Title: Leaf proteome of well-watered drought-tolerant sugarcane variety CTC15 (1 to 185 of 1115)

Top visible dewlap (+1) leaves were collected from five-month-old greenhouse plants of the commercial sugarcane variety CTC15, which is regarded as drought-tolerant, kept under permanent irrigation near full soil field capacity. Proteins were identified against a translated sugarcane EST collection, so many entries are named after their closest sorghum or maize homologue. Sugarcane is a C4 grass, so its leaves carry both the Calvin cycle and a carbon-concentrating cycle built on PEP carboxylase, pyruvate orthophosphate dikinase and NADP-malate dehydrogenase.

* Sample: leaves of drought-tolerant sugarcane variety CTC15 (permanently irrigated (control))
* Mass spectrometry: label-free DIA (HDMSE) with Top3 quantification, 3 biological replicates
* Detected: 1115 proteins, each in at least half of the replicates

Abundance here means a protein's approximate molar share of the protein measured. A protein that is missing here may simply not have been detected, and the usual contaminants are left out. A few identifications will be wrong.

gene or accession,protein,organism,abundance (%),detected in
SCCCLR1070D02,oxygen-evolving enhancer protein 1,,1,3/3
SCJFLR1073E09,ribulose- -bisphosphate carboxylase oxygenase large subunit,,0.75,3/3
SCRULR1020D09,phosphoenolpyruvate carboxylase,,0.72,3/3
SCCCSD1089G04,ferredoxin- chloroplastic precursor,,0.72,3/3
SCJLLR1033F07,2-cys peroxiredoxin bas1,,0.69,3/3
SCBGLR1114G09,oxygen-evolving enhancer protein 3-1,,0.69,3/3
SCUTST3086G11,chlorophyll a-b binding protein,,0.67,3/3
SCSBSB1052D07,glyceraldehyde-3-phosphate dehydrogenase,,0.66,3/3
SCSBHR1051G02,photosystem i reaction center subunit ii,,0.65,3/3
SCACLR1129A11,photosystem i reaction center subunit n,,0.65,3/3
SCRULR1020D11,fructose-bisphosphate aldolase,,0.63,3/3
SCCCLR1001E04,chloroplast ribulose- -bisphosphate carboxylase oxygenase small subunit,,0.62,3/3
SCCCLR1C03B07,23 kda polypeptide of photosystem ii,,0.61,3/3
SCVPRT2075C09,c4-specific pyruvate orthophosphate dikinase,,0.6,3/3
SCCCLR2C02D12,chlorophyll a b-binding apoprotein cp26 precursor,,0.59,3/3
SCEZLB1006F11,phosphoglycerate kinase,,0.57,3/3
SCSGFL4C07B01,nadp-dependant malate dehydrogenase,,0.55,3/3
SCCCLR1077F04,elongation factor tu,,0.55,3/3
SCJFLR1074A11,chlorophyll a-b binding protein 2,,0.54,3/3
SCCCST1001B11,chlorophyll a-b binding protein 1,,0.53,3/3
SCEQLB1063G04,carbonic anhydrase,,0.53,3/3
SCBGLR1099C04,glyceraldehyde-3-phosphate dehydrogenase b,,0.51,3/3
SCCCLR2001D01,histone h4,,0.51,3/3
SCEQRT1029D05,filamentation temperature-sensitive h 2b,,0.5,3/3
SCQSRZ3037D06,ferredoxin--nadp leaf isozyme,,0.5,3/3
SCSGAD1009E08.b,atp synthase delta chain,,0.5,3/3
SCCCCL3001G02,glyceraldehyde 3-phosphate dehydrogenase,,0.49,3/3
SCCCLR2C02D04,germin-like protein,,0.47,3/3
SCJLST1022G06,chlorophyll a b-binding protein,,0.46,3/3
SCJLRT1006G01,elongation factor 1-alpha,,0.45,3/3
SCEQLB1068G07,glyceraldehyde-3-phosphate dehydrogenase chloroplast expressed,,0.44,3/3
SCSBSD1033C07,carbonic anhydrase,,0.44,3/3
SCCCLR1C08H04,hypothetical protein SORBIDRAFT_10g000230,Sorghum bicolor,0.44,3/3
SCCCLR1065E11,hypothetical protein SORBIDRAFT_03g008950,Sorghum bicolor,0.44,3/3
SCCCLR1024D03,malate cytoplasmic,,0.44,3/3
SCAGLR1043A06,type iii chlorophyll a b-binding protein,,0.44,3/3
SCCCLR1022B09,elongation factor 1-alpha,,0.43,3/3
SCEPSD2008F06,phosphoribulokinase precursor,,0.43,3/3
SCCCLR1022D05,14-3-3-like protein gf14-6,,0.42,3/3
SCCCCL3001F10.b,phosphoenolpyruvate carboxylase,,0.42,3/3
SCJFRT1060F11,c4-specific pyruvate orthophosphate dikinase,,0.42,3/3
SCCCCL3003A08.b,,,0.42,3/3
SCACSD2014C10,atp synthase b chain,,0.42,3/3
SCQGLR2025A05,adenylate kinase,,0.41,3/3
SCJFLR1013F02,glutamine synthetase,,0.41,3/3
SCBGLR1096C09,peroxiredoxin bcp,,0.4,3/3
SCCCLR1001F08,photosystem i reaction center subunit iii,,0.39,3/3
SCQGLR1062D04,udp-glucose pyrophosphorylase,,0.38,3/3
SCJFLR1073H09,enolase 1,,0.38,3/3
SCQSLR1018H02,cytochrome b6-f complex iron-sulfur subunit,,0.38,3/3
SCBGST3105A06,sedoheptulose- - chloroplastic-like,,0.37,3/3
SCCCRZ1001E09,uncharacterized protein LOC100191561,Zea mays,0.37,3/3
SCJFRT1010C10,atp synthase gamma chain chloroplast (h(+)-transporting two-sector atpase f -atpase atpc1),,0.36,3/3
SCCCLR1C01H02,peptidyl-prolyl cis-trans isomerase,,0.36,3/3
SCACLR2007B05,chlorophyll a-b binding protein cp24,,0.35,3/3
SCRFLR1012G03,thioredoxin m-type,,0.35,3/3
SCACLR2022A04,photosystem i reaction center subunit iv a,,0.35,2/3
SCQGLR1019F06,histone cluster h3c2-like,,0.35,3/3
SCJFLR1074C10,hypothetical protein SORBIDRAFT_06g014260,Sorghum bicolor,0.34,3/3
SCCCLR2002G03,inorganic pyrophosphatase,,0.34,3/3
PYGM,"Glycogen phosphorylase, muscle form",Oryctolagus cuniculus,0.34,3/3
SCCCLR1048B08,triosephosphate isomerase,,0.33,3/3
SCJFLR1073E07,photosystem ii 10 kda polypeptide,,0.32,3/3
SCCCRZ1001C05,phosphoglycerate kinase,,0.32,3/3
SCCCRZ1004G05,chaperonin 60 beta precursor,,0.32,3/3
SCRLSB1044F02,ribose-5-phosphate isomerase,,0.32,3/3
SCCCLR1072B04,glyceraldehyde 3-phosphate dehydrogenase,,0.31,3/3
SCSGHR1071G10.b,adenylate chloroplast (atp-amp transphosphorylase),,0.3,3/3
SCAGLR1043C02,apx2 - cytosolic ascorbate peroxidase,,0.3,3/3
SCCCLR1024C11,stromal 70 kda heat shock-related protein,,0.3,3/3
SCCCRZ1001D02,14-3-3-like protein,,0.3,3/3
SCSBSD2029D04,hypothetical protein SORBIDRAFT_10g007180,Sorghum bicolor,0.29,3/3
SCSGLR1045A10,hypothetical protein SORBIDRAFT_07g005420,Sorghum bicolor,0.29,3/3
SCCCLR1C04E01,wheat adenosylhomocysteinase-like protein,,0.29,3/3
SCJLLR1011E03,heat shock protein 82,,0.29,3/3
SCJFHR1031E10,50s ribosomal protein l12-1,,0.29,3/3
SCEZLB1007D07,polyphenol oxidase,,0.29,3/3
SCCCRZ2001F03,fructose-bisphosphate aldolase cytoplasmic isozyme,,0.29,3/3
SCAGLR2026F05,histone h4 replacement cg3379-pc,,0.29,2/3
SCSBST3096E08,chlorophyll a-b binding protein of lhcii type iii,,0.28,3/3
SCCCLR1072F05,elongation factor 2,,0.28,3/3
SCQSLR1090G03,aspartate aminotransferase,,0.28,3/3
SCCCCL3002C09.b,glutathione s-transferase gstf2,,0.27,3/3
SCUTLR2008B06,photosystem i reaction center subunit psak,,0.27,3/3
SCQSLR1018G03,ferredoxin--nadp leaf isozyme,,0.27,3/3
SCJFRT1060F02,histone h3,,0.27,3/3
SCACLR2007C03,guanine nucleotide-binding protein beta subunit-like protein,,0.26,3/3
SCCCCL3001E04.b,non-photosynthetic nadp-malic enzyme,,0.26,3/3
SCBFLR1026E02,14-3-3-like protein,,0.26,3/3
SCCCLR1078F05,calmodulin,,0.26,3/3
SCCCRZ2001D06,atp synthase beta chain,,0.25,3/3
SCCCLR1048F12,14-3-3-like protein,,0.25,3/3
SCRLFL4026H03,thylakoid-bound ascorbate peroxidase apx8,,0.24,3/3
SCCCRZ1003A11,glutamine synthetase,,0.24,3/3
SCBFLR1083E03,nucleoside diphosphate kinase i,,0.24,3/3
SCSBSB1096D03,,,0.23,3/3
SCCCRZ1002F06,unknown,Zea mays,0.23,3/3
SCJFLR1013B03,,,0.23,3/3
SCCCCL1002D10.b,pyruvate dehydrogenase e1 component alpha subunit,,0.23,3/3
SCCCLR1066F06,chlorophyll a-b binding protein 2,,0.23,3/3
SCACLR1128A07,chloroplast ferredoxin 1 precursor,,0.23,2/3
SCBFRZ2019D01,precursor of protein cell division protease ftsh-like protein,,0.22,3/3
SCEZLR1031E10,translationally-controlled tumor protein,,0.22,3/3
SCUTLR1037F10,glutathione s- c-terminal domain containing protein,,0.22,3/3
SCEPAM1051D07,polyphenol oxidase,,0.22,3/3
SCBGLR1044D06,ribulose -bisphosphate carboxylase oxygenase activase precursor,,0.22,3/3
SCBGLR1117A10,atp-dependent clp protease atp-binding subunit clpa expressed,,0.22,3/3
SCACLB1047F10,ribosome recycling factor,,0.21,3/3
SCEZRZ1014F10,thioredoxin peroxidase 1,,0.21,3/3
SCCCAD1001C08,peroxidase 42 precursor,,0.21,3/3
SCCCRZ1001D04,cytoplasmic 2,,0.21,3/3
SCCCRZ2C03A09,5-methyltetrahydropteroyltriglutamate-homocysteine expressed,,0.21,3/3
SCCCLR1076G12,,,0.21,3/3
SCEQFL5044B07,peptidyl-prolyl cis-trans isomerase,,0.2,3/3
SCJFRT1012A02,,,0.2,3/3
SCCCLR1048H09,catalase cata,,0.2,3/3
SCBFAD1067B11,chlorophyll a b-binding protein,,0.2,3/3
SCCCCL4005E12,isco subunit binding-protein alpha chloroplast expressed,,0.2,3/3
SCCCRZ1002G01,dnak-type molecular chaperone hsp70 - rice,,0.2,3/3
SCCCLR1001G06,s-adenosylmethionine synthetase 1,,0.2,3/3
SCBFLR1039A03,polyphenol oxidase,,0.2,3/3
SCQGLR1062E12,glyoxalase i,,0.2,3/3
SCSFST3077H01,chlorophyll a-b binding protein,,0.19,3/3
SCBGLR1115H04,sedoheptulose- -bisphosphatase precursor,,0.19,3/3
SCRFLR1012G07,heat shock,,0.19,3/3
SCAGAD1074C03,shoot1 protein,,0.19,3/3
SCJFLR2035B05,photosystem i reaction center subunit chloroplastic precursor,,0.19,3/3
SCCCRZ1001B08,triosephosphate cytosolic,,0.19,3/3
SCCCRZ2C04F03,thioredoxin-dependent peroxidase,,0.18,3/3
SCUTAM2009B05,nadp-dependent malic enzyme,,0.18,3/3
SCCCRZ2C01F01,glutathione peroxidase,,0.18,3/3
SCRURT3064F04,apx1 - cytosolic ascorbate peroxidase,,0.18,3/3
SCJFRZ3C03H10,shoot1 protein,,0.18,3/3
SCCCLR1C03A09,peroxidase,,0.18,3/3
SCUTSB1076D12,photosystem ii 11 kd protein,,0.18,3/3
SCQGLR1085E02,hypothetical protein SORBIDRAFT_04g001720,Sorghum bicolor,0.18,3/3
SCRFAM1028H01,adp-glucose pyrophosphorylase small subunit,,0.17,3/3
SCQSLB1049C04,glutathione s-transferase 6,,0.17,3/3
SCCCCL4011H03,ribulose-phosphate 3-epimerase,,0.17,3/3
SCJLAM1060A03,polyubiquitin 2,,0.17,2/3
SCSFRT2068D12,abscisic stress ripening protein 2,,0.17,3/3
SCCCRZ2001F10,mitochondrial aldehyde dehydrogenase,,0.17,3/3
SCAGFL1086E09,photosystem ii 22 kda protein,,0.16,3/3
SCQGLR2032G02,peroxidase 54 precursor,,0.16,2/3
SCCCLR2004F06,peptidyl-prolyl cis-trans isomerase,,0.16,3/3
SCBFST3135D12,30s ribosomal protein s1,,0.16,3/3
SCCCLR1048A02,40s ribosomal protein s14,,0.16,3/3
SCCCLR1C01D05,heat shock cognate 70 kda expressed,,0.16,3/3
SCVPLB1020E05,isoflavone reductase irl,,0.16,3/3
SCCCFL4002D04,adp-glucose pyrophosphorylase small subunit,,0.16,3/3
SCEZHR1047F05,hydroxyproline-rich glyco,,0.15,3/3
SCEQLR1050H09,drepp4 protein,,0.15,2/3
SCCCLR1072G07,translational initiation factor eif-4a,,0.15,3/3
SCVPLR1049C05,histone h2b,,0.15,3/3
SCQSLR1040E09,6-phosphogluconate dehydrogenase2,,0.15,3/3
SCCCLR2001F07,40s ribosomal protein s20,,0.15,3/3
SCCCCL3004F01.b,elongation factor 1-alpha,,0.15,3/3
SCSGRT2066C02,apx1 - cytosolic ascorbate peroxidase,,0.15,3/3
SCUTAM2089E05,,,0.15,3/3
SCCCLB1004H08,adenosine kinase,,0.15,3/3
SCCCRZ1002E01,alanine aminotransferase 2,,0.14,3/3
SCCCLR1048B12,elongation factor 1-gamma 3,,0.14,3/3
SCCCCL3002A02.b,chloride intracellular channel 6,,0.14,3/3
SCEQRT1026G11,leucine aminopeptidase,,0.14,3/3
SCVPLR2012H12,glutathione s-transferase,,0.14,3/3
SCEQLR1091B11,40s ribosomal protein s12,,0.14,3/3
SCCCLR1048A08,nadp-dependent malic enzyme,,0.14,3/3
SCEZRT2019F10,hypothetical protein SORBIDRAFT_10g011530,Sorghum bicolor,0.14,3/3
SCBGST3104H11,23 kda polypeptide of photosystem ii,,0.14,3/3
SCCCRZ1001C08,60s ribosomal protein l4,,0.14,3/3
SCEQLR1029E05,probable cinnamyl alcohol dehydrogenase 8c-like,,0.14,3/3
SCSGST3117C11,hypothetical protein SORBIDRAFT_03g046345,Sorghum bicolor,0.14,3/3
SCACLR1036B11,60s acidic ribosomal protein p0,,0.13,3/3
SCQGAM2030F10,hypothetical protein SORBIDRAFT_04g008450,Sorghum bicolor,0.13,3/3
SCCCRZ2001D03,,,0.13,3/3
SCVPCL6061A06,plastid adp-glucose pyrophosphorylase large subunit,,0.13,3/3
SCCCLR2001H07,chaperonin 21 precursor,,0.13,3/3
SCEQRT2028E03,gtp-binding nuclear protein ran-3-like,,0.13,3/3
SCCCCL1001C10.b,vacuolar atpase b subunit,,0.13,3/3
SCQSAM2099H05,elongation factor expressed,,0.13,3/3
SCAGLR1043D04,vacuolar proton-atpase,,0.13,3/3
SCCCLR1072D06,cysteine synthase1,,0.13,3/3
SCCCLB1004B02,atpase subunit 1,,0.13,3/3
SCCCLR1C02A06,,,0.13,3/3
SCCCRZ1C01H06,hypothetical protein SORBIDRAFT_08g001950,Sorghum bicolor,0.13,3/3

The most abundant proteins are almost all photosynthetic: oxygen-evolving enhancer proteins, chlorophyll a-b binding proteins, photosystem I subunits, Rubisco and Calvin cycle enzymes. The C4 carbon-shuttle enzymes phosphoenolpyruvate carboxylase, pyruvate orthophosphate dikinase, NADP-malate dehydrogenase and carbonic anhydrase rank among them, as expected for a C4 leaf. The 2-cys peroxiredoxin BAS1 also ranks high, reflecting the chloroplast's antioxidant load.